**Proteins of macauba palm (Acrocomia aculeata) fruit endosperm, SDC-based extraction**

Endosperm was taken from fruits of macauba (Acrocomia aculeata), an undomesticated, oil-rich palm native to tropical America that is being developed as an alternative oil crop. Proteins were extracted with a sodium deoxycholate, urea and thiourea buffer, precipitated with acetone and TCA, and digested in solution. The study compared this with several other extraction methods. Because no macauba genome was available, peptides were matched to proteins from related palms such as oil palm, coconut and date palm, so protein names come from those species.

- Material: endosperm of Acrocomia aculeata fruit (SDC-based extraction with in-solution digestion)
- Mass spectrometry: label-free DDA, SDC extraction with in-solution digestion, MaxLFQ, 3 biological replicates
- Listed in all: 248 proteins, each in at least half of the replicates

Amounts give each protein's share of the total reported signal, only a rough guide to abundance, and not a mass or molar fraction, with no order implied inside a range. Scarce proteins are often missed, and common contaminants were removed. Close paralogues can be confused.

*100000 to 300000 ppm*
COCNU_06G015680 (Vicilin-like antimicrobial peptides 2-2); COCNU_13G006160 (Cocosin 1); COS-1 (Cocosin 1).

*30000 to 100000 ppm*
GLO7A (7S globulin); LOC105037193 (63 kDa globulin-like protein); LOC105049984 (Cocosin 1-like); LOC105055682 (Cocosin 1 isoform X2).

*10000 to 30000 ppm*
COS-2 (11S globulin isoform 2) from Cocos nucifera; LOC105033659 (63 kDa globulin-like protein) from Elaeis guineensis; LOC109506436 (Cocosin 1) from Elaeis guineensis.

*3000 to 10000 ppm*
COCNU_04G012610 (Vicilin-like seed storage protein) from Cocos nucifera; LOC105033064 (Carboxypeptidase) from Elaeis guineensis.

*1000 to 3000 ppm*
COCNU_04G008730 (Glucan endo-1,3-beta-glucosidase) from Cocos nucifera; COCNU_07G001230 (Peroxygenase) from Cocos nucifera; LOC103695527 (Vicilin Jug r 6.0101) from Phoenix dactylifera; LOC103702565 (Carboxypeptidase) from Phoenix dactylifera; LOC105032344 (Vicilin-like seed storage protein At2g18540) from Elaeis guineensis; LOC105034448 (phosphopyruvate hydratase) from Elaeis guineensis; LOC105044939 (Peroxiredoxin) from Elaeis guineensis; LOC105045914 (Aldose reductase) from Elaeis guineensis; LOC105060554 (Bowman-Birk type proteinase inhibitor) from Elaeis guineensis.

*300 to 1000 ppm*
7SG1 (7S globulin) from Elaeis guineensis; COCNU_01G000610 (Dihydrolipoyl dehydrogenase) from Cocos nucifera; COCNU_01G015890 (Embryonic protein DC-8) from Cocos nucifera; COCNU_03G000950 (Late embryogenesis abundant protein D-34) from Cocos nucifera; COCNU_06G011220 (Uncharacterized protein) from Cocos nucifera; COCNU_07G003850 (Glucan endo-1,3-beta-glucosidase) from Cocos nucifera; COCNU_14G011420 (Putative Vicilin-like antimicrobial peptides 2-1) from Cocos nucifera; COCNU_15G006360 (Desiccation-related protein PCC13-62) from Cocos nucifera; LOC103704349 (Actin-3-like) from Phoenix dactylifera; LOC103708014 (NADPH-dependent aldehyde reductase 1, chloroplastic) from Phoenix dactylifera; LOC103714477 (Glyceraldehyde-3-phosphate dehydrogenase) from Phoenix dactylifera; LOC105032270 (Embryonic protein DC-8 isoform X1) from Elaeis guineensis; LOC105034336 (Glyceraldehyde-3-phosphate dehydrogenase) from Elaeis guineensis; LOC105035858 (Alpha-galactosidase) from Elaeis guineensis; LOC105040382 (17.1 kDa class II heat shock protein) from Elaeis guineensis; LOC105041028 (early nodulin-like protein 1) from Elaeis guineensis; LOC105044578 (EMZ08) from Elaeis guineensis; LOC105051010 (11-beta-hydroxysteroid dehydrogenase 1B isoform X1) from Elaeis guineensis; LOC105056532 (16.9 kDa class I heat shock protein 1) from Elaeis guineensis; LOC105057703 (Acyl carrier protein) from Elaeis guineensis.

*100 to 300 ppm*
A0A3B8DVX8 (Actin) from Cocos nucifera; alpha-GalII (Alpha-galactosidase) from Cocos nucifera; COCNU_01G000430 (Peroxidase) from Cocos nucifera; COCNU_01G001320 (Putative Dihydrolipoyl dehydrogenase 2, chloroplastic) from Cocos nucifera; COCNU_01G004760 (Heat shock 70 kDa protein) from Cocos nucifera; COCNU_03G006610 (Putative oxidoreductase) from Cocos nucifera; COCNU_04G013800 (Em protein H5) from Cocos nucifera; COCNU_13G002950 (Annexin) from Cocos nucifera; COCNU_13G008010 (Oleosin) from Cocos nucifera; COCNU_16G007720 (Heat shock cognate 70 kDa protein) from Cocos nucifera; LOC103696702 (lactoylglutathione lyase) from Phoenix dactylifera; LOC103702136 (Vicilin-like seed storage protein At2g28490) from Phoenix dactylifera; LOC103704664 (Oleosin 16 kDa-like) from Phoenix dactylifera; LOC103711795 (Glucan endo-1,3-beta-glucosidase-like) from Phoenix dactylifera; LOC103714462 (Fructose-bisphosphate aldolase) from Phoenix dactylifera; LOC103722275 (Oleosin-like) from Phoenix dactylifera; LOC103723195 (Late embryogenesis abundant protein D-29-like) from Phoenix dactylifera; LOC105032844 (Histone H2B) from Elaeis guineensis; LOC105033685 (NADPH-dependent aldehyde reductase 1, chloroplastic) from Elaeis guineensis; LOC105035746 (Acireductone dioxygenase) from Elaeis guineensis; LOC105037251 (Superoxide dismutase) from Elaeis guineensis.
LOC105037818 (Glyceraldehyde-3-phosphate dehydrogenase) from Elaeis guineensis; LOC105038099 (pyruvate, phosphate dikinase) from Elaeis guineensis; LOC105040203 (GTP-binding nuclear protein) from Elaeis guineensis; LOC105040667 (Embryonic protein DC-8) from Elaeis guineensis; LOC105041257 (16.9 kDa class I heat shock protein 2) from Elaeis guineensis; LOC105042768 (Osmotin-like protein) from Elaeis guineensis; LOC105044187 (Peroxygenase) from Elaeis guineensis; LOC105045658 (Triosephosphate isomerase, cytosolic isoform X1) from Elaeis guineensis; LOC105048493 (phosphoglucomutase (alpha-D-glucose-1,6-bisphosphate-dependent)) from Elaeis guineensis; LOC105050476 (11 kDa late embryogenesis abundant protein) from Elaeis guineensis; LOC105052993 (Fructose-bisphosphate aldolase) from Elaeis guineensis; LOC105053354 (Late embryogenesis abundant protein D-34) from Elaeis guineensis; LOC105056157 (Phosphoglycerate kinase) from Elaeis guineensis; LOC105056934 (Triosephosphate isomerase, cytosolic) from Elaeis guineensis; LOC105056977 (Histone H2A) from Elaeis guineensis; LOC105057551 (Universal stress protein PHOS34) from Elaeis guineensis; LOC105059087 (Protein SRC2) from Elaeis guineensis; LOC105059387 (Cocosin 1-like) from Elaeis guineensis; LOC105059616 (Peptidyl-prolyl cis-trans isomerase) from Elaeis guineensis; LOC105060382 (transaldolase) from Elaeis guineensis.

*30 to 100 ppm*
COCNU_02G006340 (18.1 kDa class I heat shock protein) from Cocos nucifera; COCNU_02G009540 (Copper transport protein ATX1) from Cocos nucifera; COCNU_03G013300 (Embryonic protein DC-8) from Cocos nucifera; COCNU_06G003500 (chitinase) from Cocos nucifera; COCNU_08G001870 (14-3-3-like protein) from Cocos nucifera; COCNU_09G002360 (Heat shock protein 83) from Cocos nucifera; COCNU_09G002770 (Putative LRR receptor-like serine/threonine-protein kinase EFR) from Cocos nucifera; COCNU_09G010140 (Glutelin type-A 1) from Cocos nucifera; COCNU_11G002120 (Glyceraldehyde-3-phosphate dehydrogenase) from Cocos nucifera; COCNU_12G008500 (Uncharacterized protein) from Cocos nucifera; COCNU_13G000330 (Glutaredoxin) from Cocos nucifera; LOC103698713 (Carboxypeptidase) from Phoenix dactylifera; LOC103704248 (Glycine-rich RNA-binding protein GRP2A) from Phoenix dactylifera; LOC103707488 (Protein disulfide-isomerase) from Phoenix dactylifera; LOC103707960 (Histone H3) from Phoenix dactylifera; LOC103710936 (Pyruvate, phosphate dikinase) from Phoenix dactylifera; LOC103717858 (Chaperone protein ClpB1) from Phoenix dactylifera; LOC103718721 (Malate dehydrogenase) from Phoenix dactylifera; LOC103718872 (N-carbamoylputrescine amidase) from Phoenix dactylifera; LOC103720644 (Dihydrolipoyl dehydrogenase 2, chloroplastic-like isoform X1) from Phoenix dactylifera; LOC103724332 (2-alkenal reductase (NADP(+)-dependent)-like) from Phoenix dactylifera; LOC105034274 (Sorbitol dehydrogenase) from Elaeis guineensis; LOC105034811 (oil body-associated protein 1A) from Elaeis guineensis; LOC105036331 (Glyceraldehyde-3-phosphate dehydrogenase) from Elaeis guineensis; LOC105036434 (Elongation factor 1-alpha) from Elaeis guineensis; LOC105038588 (3-deoxy-8-phosphooctulonate synthase) from Elaeis guineensis; LOC105039431 (Pyrophosphate--fructose 6-phosphate 1-phosphotransferase subunit alpha) from Elaeis guineensis; LOC105040616 (phosphoenolpyruvate carboxylase) from Elaeis guineensis; LOC105040661 (Malate dehydrogenase) from Elaeis guineensis.
LOC105042293 (Late embryogenesis abundant protein D-34) from Elaeis guineensis; LOC105042857 (Luminal-binding protein 4 isoform X2) from Elaeis guineensis; LOC105043765 (Nucleoside diphosphate kinase) from Elaeis guineensis; LOC105044500 (Probable glutathione S-transferase DHAR1, cytosolic isoform X1) from Elaeis guineensis; LOC105045506 (Calmodulin-7) from Elaeis guineensis; LOC105045855 (pyruvate decarboxylase) from Elaeis guineensis; LOC105045858 (Uncharacterized protein LOC105045858) from Elaeis guineensis; LOC105047773 (GTP-binding nuclear protein) from Elaeis guineensis; LOC105049788 (11-beta-hydroxysteroid dehydrogenase-like 5 isoform X1) from Elaeis guineensis; LOC105050739 (Heat shock 70 kDa protein) from Elaeis guineensis; LOC105050980 (Calnexin homolog) from Elaeis guineensis; LOC105052660 (lactoylglutathione lyase) from Elaeis guineensis; LOC105052749 (Annexin-like protein RJ4) from Elaeis guineensis; LOC105053082 (Mitochondrial outer membrane protein porin 1) from Elaeis guineensis; LOC105053190 (Probable peroxygenase 5) from Elaeis guineensis; LOC105053561 (phosphopyruvate hydratase) from Elaeis guineensis; LOC105055260 (UTP--glucose-1-phosphate uridylyltransferase) from Elaeis guineensis; LOC105056662 (alanine transaminase) from Elaeis guineensis; LOC105057499 (glutathione transferase) from Elaeis guineensis; LOC105059055 (Carboxypeptidase) from Elaeis guineensis; LOC105059069 (Superoxide dismutase) from Elaeis guineensis; LOC105059764 (Dihydrolipoyl dehydrogenase) from Elaeis guineensis; LOC105059872 (Phosphoglycerate kinase) from Elaeis guineensis; LOC105060694 (Glucose-6-phosphate isomerase) from Elaeis guineensis; LOC120107693 (Fructose-bisphosphate aldolase) from Phoenix dactylifera; LOC120113036 (Alcohol dehydrogenase 1) from Phoenix dactylifera.

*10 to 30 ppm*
atp1 (ATP synthase subunit alpha) from Cocos nucifera; COCNU_02G008270 (Cysteine proteinase inhibitor 5) from Cocos nucifera; COCNU_02G015410 (Oil body-associated protein 1A-like) from Cocos nucifera; COCNU_04G001810 (Putative Receptor-like cytoplasmic kinase) from Cocos nucifera; COCNU_06G002290 (Ras-related protein RIC1) from Cocos nucifera; COCNU_06G003870 (Oil body-associated protein 2B) from Cocos nucifera; COCNU_06G005510 (Aspartate aminotransferase) from Cocos nucifera; COCNU_06G018660 (Thaumatin-like protein 1) from Cocos nucifera; COCNU_14G011750 (tryptophan synthase) from Cocos nucifera; COCNU_16G005740 (superoxide dismutase) from Cocos nucifera; LOC103695864 (phosphoglucomutase (alpha-D-glucose-1,6-bisphosphate-dependent)) from Phoenix dactylifera; LOC103699110 (Glyceraldehyde-3-phosphate dehydrogenase) from Phoenix dactylifera; LOC103702207 (Uncharacterized protein LOC103702207) from Phoenix dactylifera; LOC103710574 (Glutelin type-D 1-like) from Phoenix dactylifera; LOC103717623 (Aconitate hydratase, cytoplasmic) from Phoenix dactylifera; LOC105032361 (Low-temperature-induced 65 kDa protein) from Elaeis guineensis; LOC105033484 (BAG family molecular chaperone regulator 7) from Elaeis guineensis; LOC105037368 (Protein ASPARTIC PROTEASE IN GUARD CELL 1) from Elaeis guineensis; LOC105038505 (Alcohol dehydrogenase 1) from Elaeis guineensis.
LOC105038569 (22.7 kDa class IV heat shock protein) from Elaeis guineensis; LOC105038573 (22.0 kDa class IV heat shock protein) from Elaeis guineensis; LOC105038875 (Adenosylhomocysteinase) from Elaeis guineensis; LOC105039436 (Uncharacterized protein LOC105039436) from Elaeis guineensis; LOC105040530 (Malic enzyme) from Elaeis guineensis; LOC105041905 (Universal stress protein PHOS32) from Elaeis guineensis; LOC105043190 (Membrane protein PM19L isoform X2) from Elaeis guineensis; LOC105044573 (Ran-binding protein 1 homolog b) from Elaeis guineensis; LOC105045512 (Proteasome subunit alpha type) from Elaeis guineensis; LOC105046082 (Dehydrin-like protein) from Elaeis guineensis; LOC105046859 (Reactive Intermediate Deaminase A, chloroplastic) from Elaeis guineensis; LOC105046875 (Proteasome subunit beta) from Elaeis guineensis; LOC105048335 (Plasma membrane-associated cation-binding protein 1) from Elaeis guineensis; LOC105050502 (Elongation factor 1-gamma 2) from Elaeis guineensis; LOC105051367 (3-oxoacyl-[acyl-carrier-protein] reductase) from Elaeis guineensis; LOC105051770 (Protein disulfide-isomerase) from Elaeis guineensis; LOC105051936 (3-hydroxyacyl-[acyl-carrier-protein] dehydratase) from Elaeis guineensis; LOC105053337 (Thioredoxin H1) from Elaeis guineensis; LOC105053351 (40S ribosomal protein S18) from Elaeis guineensis.
LOC105055438 (Proteasome subunit alpha type) from Elaeis guineensis; LOC105055461 (Uncharacterized protein LOC105055461 isoform X1) from Elaeis guineensis; LOC105055675 (60S ribosomal protein L4) from Elaeis guineensis; LOC105055681 (Cocosin 1) from Elaeis guineensis; LOC105057242 (phosphoglycerate mutase (2,3-diphosphoglycerate-independent)) from Elaeis guineensis; LOC105058405 (Annexin) from Elaeis guineensis; LOC105058445 (40S ribosomal protein S6) from Elaeis guineensis; LOC105058811 (Glutaredoxin) from Elaeis guineensis; LOC105060306 (Fasciclin-like arabinogalactan protein 2) from Elaeis guineensis.

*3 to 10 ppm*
COCNU_01G016830 (Cysteine proteinase inhibitor) from Cocos nucifera; COCNU_04G003400 (pyruvate decarboxylase) from Cocos nucifera; COCNU_04G009630 (Thaumatin-like protein 1) from Cocos nucifera; COCNU_05G004520 (Heat shock 70 kDa protein 8) from Cocos nucifera; COCNU_09G005940 (Protein DJ-1) from Cocos nucifera; COCNU_13G000010 (Protein MOTHER of FT and TFL1) from Cocos nucifera; COCNU_14G005830 (DNA damage-repair/toleration protein DRT102) from Cocos nucifera; COCNU_14G011370 (UDP-arabinopyranose mutase) from Cocos nucifera; CPRZ (Oryzain alpha chain) from Elaeis guineensis; LOC103706860 (Aspartate aminotransferase) from Phoenix dactylifera; LOC103708561 (ATP-dependent (S)-NAD(P)H-hydrate dehydratase) from Phoenix dactylifera; LOC103709329 (Probable nucleoredoxin 1) from Phoenix dactylifera; LOC103714982 (Aspartic proteinase oryzasin-1-like isoform X1) from Phoenix dactylifera; LOC103716417 (Pyruvate kinase) from Phoenix dactylifera; LOC103717980 (UTP--glucose-1-phosphate uridylyltransferase) from Phoenix dactylifera; LOC103721989 (Triosephosphate isomerase, cytosolic) from Phoenix dactylifera; LOC103723118 (Early nodulin-like protein 2) from Phoenix dactylifera; LOC105032219 (DnaJ homolog subfamily B member 13) from Elaeis guineensis; LOC105032381 (low-temperature-induced 65 kDa protein) from Elaeis guineensis; LOC105032393 (Selenium-binding protein 1 isoform X2) from Elaeis guineensis.
LOC105033101 (Glucan endo-1,3-beta-glucosidase 11) from Elaeis guineensis; LOC105033698 (40S ribosomal protein S17) from Elaeis guineensis; LOC105033868 (Poly [ADP-ribose] polymerase) from Elaeis guineensis; LOC105033964 (Glucan endo-1,3-beta-glucosidase) from Elaeis guineensis; LOC105034067 (adenine phosphoribosyltransferase) from Elaeis guineensis; LOC105035292 (Pyruvate kinase) from Elaeis guineensis; LOC105035496 (Protein DJ-1 homolog D) from Elaeis guineensis; LOC105035964 (Serpin-ZXA) from Elaeis guineensis; LOC105037680 (Isoflavone reductase-like protein) from Elaeis guineensis; LOC105038415 (Uncharacterized protein LOC105038415) from Elaeis guineensis; LOC105039056 (Purple acid phosphatase) from Elaeis guineensis; LOC105039896 (Importin subunit alpha) from Elaeis guineensis; LOC105039915 (Probable protein disulfide-isomerase A6) from Elaeis guineensis; LOC105040432 (ATP-dependent RNA helicase) from Elaeis guineensis; LOC105041682 (Uncharacterized oxidoreductase At4g09670) from Elaeis guineensis; LOC105042038 (Probable nucleoredoxin 1) from Elaeis guineensis; LOC105043119 (Chaperonin CPN60-2, mitochondrial) from Elaeis guineensis; LOC105047431 (Chaperone protein ClpB1) from Elaeis guineensis; LOC105049938 (Cocosin 1) from Elaeis guineensis; LOC105051373 (Malate synthase) from Elaeis guineensis.
LOC105053933 (Nucleoside diphosphate kinase) from Elaeis guineensis; LOC105055497 (Stem-specific protein TSJT1) from Elaeis guineensis; LOC105056255 (Uncharacterized protein LOC105056255) from Elaeis guineensis.

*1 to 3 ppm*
COCNU_01G020440 (Uncharacterized protein) from Cocos nucifera; COCNU_04G013250 (Macrophage migration inhibitory factor) from Cocos nucifera; COCNU_11G012150 (Heat shock 70 kDa protein) from Cocos nucifera; COCNU_16G007420 (Putative Actin) from Cocos nucifera; LOC103720244 (PLAT domain-containing protein 3-like) from Phoenix dactylifera; LOC105032360 (Elongation factor 2 isoform X1) from Elaeis guineensis; LOC105032840 (Ras-related protein RABE1c) from Elaeis guineensis; LOC105035723 (Syntaxin-71) from Elaeis guineensis; LOC105039513 (4-hydroxy-4-methyl-2-oxoglutarate aldolase) from Elaeis guineensis; LOC105039875 (Subtilisin-like protease SBT1.5) from Elaeis guineensis; LOC105041488 (Ras-related protein Rab7 isoform X1) from Elaeis guineensis; LOC105042372 (5-methyltetrahydropteroyltriglutamate--homocysteine S-methyltransferase) from Elaeis guineensis; LOC105047020 (DNA damage-repair/toleration protein DRT102) from Elaeis guineensis; LOC105047536 (chitinase) from Elaeis guineensis; LOC105049549 (Chaperone protein ClpB3, mitochondrial) from Elaeis guineensis.
LOC105049575 (Fructose-bisphosphate aldolase) from Elaeis guineensis; LOC105053810 (6-phosphogluconate dehydrogenase, decarboxylating) from Elaeis guineensis; LOC105057679 (S-formylglutathione hydrolase) from Elaeis guineensis; LOC105059070 (Ras-related protein RABE1a isoform X1) from Elaeis guineensis; LOC105060178 (Leucine aminopeptidase 2, chloroplastic) from Elaeis guineensis; LOC120103743 (Translationally-controlled tumor protein homolog isoform X1) from Phoenix dactylifera.

The most abundant proteins are seed storage globulins: 11S legumin-type cocosins and 7S vicilin-like proteins, which are the main storage proteins of palm kernels. Further down are proteins typical of maturing, desiccation-tolerant seeds, including late embryogenesis abundant proteins, small heat shock proteins, desiccation-related protein PCC13-62 and an oleosin from the oil bodies.